## Caenorhabditis elegans clu-1 Clustered mitochondria protein homolog [P34466]

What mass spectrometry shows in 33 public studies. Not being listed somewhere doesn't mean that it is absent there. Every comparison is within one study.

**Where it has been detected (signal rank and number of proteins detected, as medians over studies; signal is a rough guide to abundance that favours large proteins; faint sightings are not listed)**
larva	no. 180 of 3300 (1 study)
young adult	no. 190 of 3000 (4 studies, 67 to 350)
whole animal	no. 280 of 4700 (4 studies, 160 to 620)
gonad	no. 210 of 2500 (1 study)
L4 larva	no. 290 of 3800 (2 studies, 250 to 320)
whole body	no. 470 of 4900 (10 studies, middle half 380 to 560)
adult worm	no. 350 of 2100 (1 study)
dauer larva	no. 480 of 3100 (1 study)
embryo	no. 390 of 1900 (1 study)
germline	no. 260 of 720 (1 study)
whole organism	no. 790 of 4100 (6 studies, 270 to 1300)
intestine	no. 580 of 2100 (1 study)
gravid adult	no. 740 of 3400 (1 study)

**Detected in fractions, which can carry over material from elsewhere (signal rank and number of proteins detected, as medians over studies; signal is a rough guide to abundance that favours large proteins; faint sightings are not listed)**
whole animal, insoluble fraction	no. 220 of 3900 (1 study)
whole animal, polysomes	no. 350 of 2900 (1 study)
L4 larva, mitochondria	no. 640 of 5900 (1 study)
whole-animal lysate, insoluble fraction	no. 480 of 2700 (1 study)
whole-animal lysate, soluble fraction	no. 1100 of 4000 (1 study)

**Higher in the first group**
whole daf-2(e1370) mutant Caenorhabditis elegans larvae | L3 larvae (exiting dauer) vs dauer larvae | 4x (n=3)

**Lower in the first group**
single whole adult Caenorhabditis elegans worms | adult day 10 vs adult day 1 | 5.3x (n=10)
single whole adult Caenorhabditis elegans worms | adult day 5 vs adult day 1 | 4.9x (n=11)
insoluble protein aggregates from Caenorhabditis elegans | day 6 vs day 0, wild type | 4.7x (n=3)
soluble fraction of lysate from non-synchronized hsp-17 deletion Caenorhabditis elegans heated at 37 °C | added Sip1 vs no added chaperone | 1.7x (n=4)
whole adult C. elegans worms | day 5 vs day 1 of adulthood, wild type | 3.1x (n=4)
whole adult C. elegans worms | day 15 vs day 1 of adulthood, wild type | 4x (n=4)
whole adult C. elegans worms | daf-2(e1370) vs wild type, both at day 15 of adulthood | 2x (n=4)
whole adult Caenorhabditis elegans worms fed E. coli HT115 | tif-1A RNAi vs control RNAi at adult day 12 | 1.7x (n=5)
whole adult Caenorhabditis elegans worms fed E. coli HT115 | adult day 12 vs adult day 2, both control RNAi | 2.1x (n=5)
whole 4-day-old adult Caenorhabditis elegans EG1285 unc-47p::GFP GABAergic reporter worms | 200 µg/mL silica nanoparticles vs water mock control | 1.7x (n=6)

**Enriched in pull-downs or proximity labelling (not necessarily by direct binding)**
immunoprecipitates from wild-type Caenorhabditis elegans at day 5 of adulthood | anti-Lys48-linked polyubiquitin IP vs anti-FLAG control IP | 6.7x (n=3)
GFP-Trap pull-downs from Caenorhabditis elegans | GCN-1 pull-down vs N2 control | 6.3x (n=3)
antiserum co-immunoprecipitations from lysate of mixed-stage Caenorhabditis elegans worms | Hsp16.2 pull-down vs pre-immune serum control, at 20 °C | 2.7x (n=3)
antiserum co-immunoprecipitations from lysate of mixed-stage Caenorhabditis elegans worms | Sip1 pull-down vs pre-immune serum control, at 37 °C | 2.5x (n=3)
antiserum co-immunoprecipitations from lysate of mixed-stage Caenorhabditis elegans worms | Hsp16.2 pull-down vs pre-immune serum control, at 37 °C | 2.7x (n=3)
oligo(dT) pull-downs from young adult wild-type Caenorhabditis elegans worms | UV-crosslinked vs non-crosslinked oligo(dT) capture, wild type | 7.7x (n=2)
oligo(dT) pull-downs from young adult vhl-1(ok161) mutant Caenorhabditis elegans worms | UV-crosslinked vs non-crosslinked oligo(dT) capture, vhl-1(ok161) mutant | 9.1x (n=2)

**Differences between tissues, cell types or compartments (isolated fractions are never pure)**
Caenorhabditis elegans | gonad vs intestine, single-worm tissue | 2.9x higher (n=6)
Caenorhabditis elegans | gonad vs intestine, tissue pooled from five worms | 1.9x higher (n=4)
Caenorhabditis elegans | gonad vs intestine | 3.9x higher (n=3)